**TGGT1_214940 – MIC2-associated protein M2AP in Toxoplasma gondii**

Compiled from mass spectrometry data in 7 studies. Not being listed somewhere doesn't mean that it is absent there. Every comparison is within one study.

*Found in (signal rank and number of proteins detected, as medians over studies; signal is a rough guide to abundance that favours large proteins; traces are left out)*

* cultured cells [#120 of 2600 (1 study)]
* tachyzoites [#270 of 4400 (3 studies, 250 to 400)]

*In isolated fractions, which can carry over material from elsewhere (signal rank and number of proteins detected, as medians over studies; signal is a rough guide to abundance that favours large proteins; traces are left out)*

* tachyzoites, vesicle-depleted supernatant [#19 of 510 (1 study)]
* tachyzoites, secreted proteins [#57 of 610 (1 study)]
* tachyzoites, cytoskeleton [#250 of 980 (1 study)]

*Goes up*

* Toxoplasma gondii infection vs uninfected — cultured human cells — quantified only in infected (n=6)